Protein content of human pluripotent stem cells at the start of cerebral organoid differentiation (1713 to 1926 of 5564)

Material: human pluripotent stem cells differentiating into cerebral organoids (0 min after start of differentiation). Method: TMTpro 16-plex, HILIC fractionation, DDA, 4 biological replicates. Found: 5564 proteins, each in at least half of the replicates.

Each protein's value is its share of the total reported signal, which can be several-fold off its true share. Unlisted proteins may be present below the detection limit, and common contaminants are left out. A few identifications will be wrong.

  CUL4A, Cullin-4A [Q13619] — 0.015%
  COPS5, COP9 signalosome complex subunit 5 [Q92905] — 0.015%
  GEMIN4, Gem-associated protein 4 [P57678] — 0.015%
  EIF2AK4, eIF-2-alpha kinase GCN2 [Q9P2K8] — 0.015%
  L1RE1, LINE-1 retrotransposable element ORF1 protein [Q9UN81] — 0.015%
  MRPL1, Large ribosomal subunit protein uL1m [Q9BYD6] — 0.015%
  ELP3, Elongator complex protein 3 [Q9H9T3] — 0.015%
  RHOA, Transforming protein RhoA [P61586] — 0.015%
  SRBD1, S1 RNA-binding domain-containing protein 1 [Q8N5C6] — 0.015%
  SDAD1, Protein SDA1 homolog [Q9NVU7] — 0.015%
  PLEKHA5, Pleckstrin homology domain-containing family A member 5 [Q9HAU0] — 0.015%
  CHD1L, Chromodomain-helicase-DNA-binding protein 1-like [Q86WJ1] — 0.015%
  GPX4, Phospholipid hydroperoxide glutathione peroxidase GPX4 [P36969] — 0.015%
  TOMM34, Mitochondrial import receptor subunit TOM34 [Q15785] — 0.015%
  MRPL45, Large ribosomal subunit protein mL45 [Q9BRJ2] — 0.015%
  COPE, Coatomer subunit epsilon [O14579] — 0.015%
  CORO7, Coronin-7 [P57737] — 0.015%
  MTCL1, Microtubule cross-linking factor 1 [Q9Y4B5] — 0.015%
  NAP1L4, Nucleosome assembly protein 1-like 4 [Q99733] — 0.015%
  MTR, Methionine synthase [Q99707] — 0.015%
  ARL14EP, ARL14 effector protein [Q8N8R7] — 0.014%
  SCAF11, Protein SCAF11 [Q99590] — 0.014%
  CMAS, N-acylneuraminate cytidylyltransferase [Q8NFW8] — 0.014%
  CELF1, CUGBP Elav-like family member 1 [Q92879] — 0.014%
  SENP3, Sentrin-specific protease 3 [Q9H4L4] — 0.014%
  GTF3C3, General transcription factor 3C polypeptide 3 [Q9Y5Q9] — 0.014%
  HIP1, Huntingtin-interacting protein 1 [O00291] — 0.014%
  DHX37, Probable ATP-dependent RNA helicase DHX37 [Q8IY37] — 0.014%
  ZC3HAV1, Zinc finger CCCH-type antiviral protein 1 [Q7Z2W4] — 0.014%
  UBXN4, UBX domain-containing protein 4 [Q92575] — 0.014%
  GCLC, Glutamate--cysteine ligase catalytic subunit [P48506] — 0.014%
  SMAP, Small acidic protein [O00193] — 0.014%
  NUP188, Nucleoporin NUP188 [Q5SRE5] — 0.014%
  SLC4A1AP, Kanadaptin [Q9BWU0] — 0.014%
  EIF2B1, Translation initiation factor eIF2B subunit alpha [Q14232] — 0.014%
  HMOX2, Heme oxygenase 2 [P30519] — 0.014%
  NSD2, Histone-lysine N-methyltransferase NSD2 [O96028] — 0.014%
  VIRMA, Protein virilizer homolog [Q69YN4] — 0.014%
  WTAP, Pre-mRNA-splicing regulator WTAP [Q15007] — 0.014%
  ARG2, Arginase-2, mitochondrial [P78540] — 0.014%
  GPC3, Glypican-3 [P51654] — 0.014%
  ANKRD17, Ankyrin repeat domain-containing protein 17 [O75179] — 0.014%
  LSM6, U6 snRNA-associated Sm-like protein LSm6 [P62312] — 0.014%
  WDR44, WD repeat-containing protein 44 [Q5JSH3] — 0.014%
  DNAJC11, DnaJ homolog subfamily C member 11 [Q9NVH1] — 0.014%
  ELP2, Elongator complex protein 2 [Q6IA86] — 0.014%
  MLH1, DNA mismatch repair protein Mlh1 [P40692] — 0.014%
  WNK1, Serine/threonine-protein kinase WNK1 [Q9H4A3] — 0.014%
  RCOR1, REST corepressor 1 [Q9UKL0] — 0.014%
  USP48, Ubiquitin carboxyl-terminal hydrolase 48 [Q86UV5] — 0.014%
  MFAP1, Microfibrillar-associated protein 1 [P55081] — 0.014%
  KIFBP, KIF-binding protein [Q96EK5] — 0.014%
  SNRPG/SNRPGP15, Small nuclear ribonucleoprotein G [P62308] — 0.014%
  PDLIM1, PDZ and LIM domain protein 1 [O00151] — 0.014%
  GLMN, Glomulin [Q92990] — 0.014%
  IPO4, Importin-4 [Q8TEX9] — 0.014%
  EPCAM, Epithelial cell adhesion molecule [P16422] — 0.014%
  PEA15, Astrocytic phosphoprotein PEA-15 [Q15121] — 0.014%
  WASHC5, WASH complex subunit 5 [Q12768] — 0.014%
  ATP6V0A1, V-type proton ATPase 116 kDa subunit a 1 [Q93050] — 0.014%
  PPIL3, Peptidyl-prolyl cis-trans isomerase-like 3 [Q9H2H8] — 0.014%
  DECR1, 2,4-dienoyl-CoA reductase [(3E)-enoyl-CoA-producing], mitochondrial [Q16698] — 0.014%
  PSMD5, 26S proteasome non-ATPase regulatory subunit 5 [Q16401] — 0.014%
  CDC23, Cell division cycle protein 23 homolog [Q9UJX2] — 0.014%
  NUDT11, Diphosphoinositol polyphosphate phosphohydrolase 3-beta [Q96G61] — 0.014%
  BEND3, BEN domain-containing protein 3 [Q5T5X7] — 0.014%
  PCCB, Propionyl-CoA carboxylase beta chain, mitochondrial [P05166] — 0.014%
  PSMD10, 26S proteasome non-ATPase regulatory subunit 10 [O75832] — 0.014%
  VAPB, Vesicle-associated membrane protein-associated protein B/C [O95292] — 0.014%
  CUL5, Cullin-5 [Q93034] — 0.014%
  GLS, Glutaminase kidney isoform, mitochondrial [O94925] — 0.014%
  GNS, N-acetylglucosamine-6-sulfatase [P15586] — 0.014%
  DPM1, Dolichol-phosphate mannosyltransferase subunit 1 [O60762] — 0.014%
  BCKDHA, 2-oxoisovalerate dehydrogenase subunit alpha, mitochondrial [P12694] — 0.014%
  EPB41L5, Band 4.1-like protein 5 [Q9HCM4] — 0.014%
  UBE2H, Ubiquitin-conjugating enzyme E2 H [P62256] — 0.014%
  GAR1, H/ACA ribonucleoprotein complex subunit 1 [Q9NY12] — 0.014%
  PAF1, RNA polymerase II-associated factor 1 homolog [Q8N7H5] — 0.014%
  CDCA8, Borealin [Q53HL2] — 0.014%
  MAGED1, Melanoma-associated antigen D1 [Q9Y5V3] — 0.014%
  CEP170, Centrosomal protein of 170 kDa [Q5SW79] — 0.014%
  UTP11, Probable U3 small nucleolar RNA-associated protein 11 [Q9Y3A2] — 0.014%
  COLGALT1, Procollagen galactosyltransferase 1 [Q8NBJ5] — 0.014%
  CHID1, Chitinase domain-containing protein 1 [Q9BWS9] — 0.014%
  TMTC3, Protein O-mannosyl-transferase TMTC3 [Q6ZXV5] — 0.014%
  UBE2V1, Ubiquitin-conjugating enzyme E2 variant 1 [Q13404] — 0.014%
  UBE2M, NEDD8-conjugating enzyme Ubc12 [P61081] — 0.014%
  CAMK2A, Calcium/calmodulin-dependent protein kinase type II subunit alpha [Q9UQM7] — 0.014%
  SFRP1, Secreted frizzled-related protein 1 [Q8N474] — 0.014%
  VTA1, Vacuolar protein sorting-associated protein VTA1 homolog [Q9NP79] — 0.014%
  NIF3L1, NIF3-like protein 1 [Q9GZT8] — 0.014%
  CBR1, Carbonyl reductase [NADPH] 1 [P16152] — 0.013%
  DIMT1, Dimethyladenosine transferase [Q9UNQ2] — 0.013%
  PDXK, Pyridoxal kinase [O00764] — 0.013%
  UTRN, Utrophin [P46939] — 0.013%
  RRP1, Ribosomal RNA processing protein 1 homolog A [P56182] — 0.013%
  EPHA4, Ephrin type-A receptor 4 [P54764] — 0.013%
  VAC14, Protein VAC14 homolog [Q08AM6] — 0.013%
  MACROH2A2, Core histone macro-H2A.2 [Q9P0M6] — 0.013%
  SBNO1, Protein strawberry notch homolog 1 [A3KN83] — 0.013%
  YTHDF2, YTH domain-containing family protein 2 [Q9Y5A9] — 0.013%
  GNAO1, Guanine nucleotide-binding protein G(o) subunit alpha [P09471] — 0.013%
  VRTN, Vertnin [Q9H8Y1] — 0.013%
  LANCL1, Glutathione S-transferase LANCL1 [O43813] — 0.013%
  PHIP, PH-interacting protein [Q8WWQ0] — 0.013%
  NEMF, Ribosome quality control complex subunit NEMF [O60524] — 0.013%
  STK4, Serine/threonine-protein kinase 4 [Q13043] — 0.013%
  RPRD1A, Regulation of nuclear pre-mRNA domain-containing protein 1A [Q96P16] — 0.013%
  SUCLG2, Succinate--CoA ligase [GDP-forming] subunit beta, mitochondrial [Q96I99] — 0.013%
  PDLIM5, PDZ and LIM domain protein 5 [Q96HC4] — 0.013%
  BYSL, Bystin [Q13895] — 0.013%
  YTHDC1, YTH domain-containing protein 1 [Q96MU7] — 0.013%
  ESRP1, Epithelial splicing regulatory protein 1 [Q6NXG1] — 0.013%
  SOX2, Transcription factor SOX-2 [P48431] — 0.013%
  POLR1E, DNA-directed RNA polymerase I subunit RPA49 [Q9GZS1] — 0.013%
  MAP7, Ensconsin [Q14244] — 0.013%
  DDX41, Probable ATP-dependent RNA helicase DDX41 [Q9UJV9] — 0.013%
  HTATIP2, Protein HTATIP2 [Q9BUP3] — 0.013%
  DHX57, Putative ATP-dependent RNA helicase DHX57 [Q6P158] — 0.013%
  PITPNA, Phosphatidylinositol transfer protein alpha isoform [Q00169] — 0.013%
  PSAP, Prosaposin [P07602] — 0.013%
  UBE2G1, Ubiquitin-conjugating enzyme E2 G1 [P62253] — 0.013%
  ZPR1, Zinc finger protein ZPR1 [O75312] — 0.013%
  NDUFA10, NADH dehydrogenase [ubiquinone] 1 alpha subcomplex subunit 10, mitochondrial [O95299] — 0.013%
  CHP1, Calcineurin B homologous protein 1 [Q99653] — 0.013%
  IRF2BP1, Interferon regulatory factor 2-binding protein 1 [Q8IU81] — 0.013%
  AP1M2, AP-1 complex subunit mu-2 [Q9Y6Q5] — 0.013%
  MRPL58, Large ribosomal subunit protein mL62 [Q14197] — 0.013%
  SPAG9, C-Jun-amino-terminal kinase-interacting protein 4 [O60271] — 0.013%
  SLC25A3, Solute carrier family 25 member 3 [Q00325] — 0.013%
  FAM3C, Protein FAM3C [Q92520] — 0.013%
  AP2A2, AP-2 complex subunit alpha-2 [O94973] — 0.013%
  COL18A1, Collagen alpha-1(XVIII) chain [P39060] — 0.013%
  DDX20, Probable ATP-dependent RNA helicase DDX20 [Q9UHI6] — 0.013%
  HACL1, 2-hydroxyacyl-CoA lyase 1 [Q9UJ83] — 0.013%
  TSG101, Tumor susceptibility gene 101 protein [Q99816] — 0.013%
  SCPEP1, Retinoid-inducible serine carboxypeptidase [Q9HB40] — 0.013%
  ERH, Enhancer of rudimentary homolog [P84090] — 0.013%
  TAF15, TATA-binding protein-associated factor 2N [Q92804] — 0.013%
  PDPR, Pyruvate dehydrogenase phosphatase regulatory subunit, mitochondrial [Q8NCN5] — 0.013%
  PALLD, Palladin [Q8WX93] — 0.013%
  WDR33, pre-mRNA 3' end processing protein WDR33 [Q9C0J8] — 0.013%
  SRP9, Signal recognition particle 9 kDa protein [P49458] — 0.013%
  FARSA, Phenylalanine--tRNA ligase alpha subunit [Q9Y285] — 0.013%
  PPAN, Suppressor of SWI4 1 homolog [Q9NQ55] — 0.013%
  KIN, DNA/RNA-binding protein KIN17 [O60870] — 0.013%
  ZMYM3, Zinc finger MYM-type protein 3 [Q14202] — 0.013%
  ABI2, Abl interactor 2 [Q9NYB9] — 0.013%
  SCAMP3, Secretory carrier-associated membrane protein 3 [O14828] — 0.013%
  CIP2A, Protein CIP2A [Q8TCG1] — 0.013%
  SPRYD4, SPRY domain-containing protein 4 [Q8WW59] — 0.013%
  SNRPD3, Small nuclear ribonucleoprotein Sm D3 [P62318] — 0.013%
  HEXA, Beta-hexosaminidase subunit alpha [P06865] — 0.013%
  C9orf78, Splicing factor C9orf78 [Q9NZ63] — 0.013%
  PRRC1, Protein PRRC1 [Q96M27] — 0.013%
  METTL16, RNA N(6)-adenosine-methyltransferase METTL16 [Q86W50] — 0.013%
  MRPS31, Small ribosomal subunit protein mS31 [Q92665] — 0.013%
  ZNF423, Zinc finger protein 423 [Q2M1K9] — 0.013%
  PLBD2, Putative phospholipase B-like 2 [Q8NHP8] — 0.013%
  LIMA1, LIM domain and actin-binding protein 1 [Q9UHB6] — 0.013%
  SEC11A, Signal peptidase complex catalytic subunit SEC11A [P67812] — 0.013%
  AP3S1, AP-3 complex subunit sigma-1 [Q92572] — 0.013%
  NVL, Nuclear valosin-containing protein-like [O15381] — 0.013%
  POLR2C, DNA-directed RNA polymerase II subunit RPB3 [P19387] — 0.013%
  PALM2AKAP2, PALM2-AKAP2 fusion protein [Q9Y2D5] — 0.013%
  CIT, Citron Rho-interacting kinase [O14578] — 0.013%
  CHAF1B, Chromatin assembly factor 1 subunit B [Q13112] — 0.013%
  CFDP1, Craniofacial development protein 1 [Q9UEE9] — 0.013%
  H2AC21, Histone H2A type 2-B [Q8IUE6] — 0.013%
  PIR, Pirin [O00625] — 0.013%
  ERCC6L, DNA excision repair protein ERCC-6-like [Q2NKX8] — 0.013%
  HMMR, Hyaluronan mediated motility receptor [O75330] — 0.013%
  PC, Pyruvate carboxylase, mitochondrial [P11498] — 0.013%
  NCSTN, Nicastrin [Q92542] — 0.013%
  LARS2, Leucine--tRNA ligase, mitochondrial [Q15031] — 0.013%
  POP1, Ribonucleases P/MRP protein subunit POP1 [Q99575] — 0.013%
  GLA, Alpha-galactosidase A [P06280] — 0.013%
  RRP9, U3 small nucleolar RNA-interacting protein 2 [O43818] — 0.013%
  SRP14, Signal recognition particle 14 kDa protein [P37108] — 0.013%
  AACS, Acetoacetyl-CoA synthetase [Q86V21] — 0.013%
  SSR4, Translocon-associated protein subunit delta [P51571] — 0.013%
  ATP1A3, Sodium/potassium-transporting ATPase subunit alpha-3 [P13637] — 0.013%
  PTPN13, Tyrosine-protein phosphatase non-receptor type 13 [Q12923] — 0.013%
  OSBPL8, Oxysterol-binding protein-related protein 8 [Q9BZF1] — 0.013%
  PDK3, [Pyruvate dehydrogenase (acetyl-transferring)] kinase isozyme 3, mitochondrial [Q15120] — 0.013%
  H1-2, Histone H1.2 [P16403] — 0.013%
  SPTLC1, Serine palmitoyltransferase 1 [O15269] — 0.013%
  NCAM1, Neural cell adhesion molecule 1 [P13591] — 0.013%
  FANCD2, Fanconi anemia group D2 protein [Q9BXW9] — 0.013%
  STRN, Striatin [O43815] — 0.013%
  ABCB7, Iron-sulfur clusters transporter ABCB7, mitochondrial [O75027] — 0.013%
  ADI1, Acireductone dioxygenase [Q9BV57] — 0.013%
  CCDC12, Coiled-coil domain-containing protein 12 [Q8WUD4] — 0.013%
  MCTS1/MCTS2, Malignant T-cell-amplified sequence 1 [Q9ULC4] — 0.013%
  ZNF765, Zinc finger protein 765 [Q7L2R6] — 0.013%
  CUL2, Cullin-2 [Q13617] — 0.013%
  CORO1B, Coronin-1B [Q9BR76] — 0.013%
  GTF3C5, General transcription factor 3C polypeptide 5 [Q9Y5Q8] — 0.013%
  GAA, Lysosomal alpha-glucosidase [P10253] — 0.013%
  CPSF6, Cleavage and polyadenylation specificity factor subunit 6 [Q16630] — 0.013%
  LPCAT1, Lysophosphatidylcholine acyltransferase 1 [Q8NF37] — 0.013%
  NDUFB5, NADH dehydrogenase [ubiquinone] 1 beta subcomplex subunit 5, mitochondrial [O43674] — 0.013%
  ERO1A, ERO1-like protein alpha [Q96HE7] — 0.012%
  RNASEH2B, Ribonuclease H2 subunit B [Q5TBB1] — 0.012%
  IMPA1, Inositol monophosphatase 1 [P29218] — 0.012%
  VCAN, Versican core protein [P13611] — 0.012%
  SCRIB, Protein scribble homolog [Q14160] — 0.012%
  SNRPD2, Small nuclear ribonucleoprotein Sm D2 [P62316] — 0.012%
  MRPS26, Small ribosomal subunit protein mS26 [Q9BYN8] — 0.012%
  ARFIP2, Arfaptin-2 [P53365] — 0.012%
  TRIR, Telomerase RNA component interacting RNase [Q9BQ61] — 0.012%
  EPS15L1, Epidermal growth factor receptor substrate 15-like 1 [Q9UBC2] — 0.012%
  PDLIM7, PDZ and LIM domain protein 7 [Q9NR12] — 0.012%
  CAST, Calpastatin [P20810] — 0.012%